Title: A0A287IBT5 (Uncharacterized protein), Hordeum vulgare

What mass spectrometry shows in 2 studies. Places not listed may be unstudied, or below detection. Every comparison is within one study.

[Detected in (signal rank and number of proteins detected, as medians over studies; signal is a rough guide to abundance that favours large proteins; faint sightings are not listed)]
• root | no. 1100 of 1900 (1 study)
• shoot | no. 1100 of 1800 (1 study)
• root tip | no. 2300 of 3900 (1 study)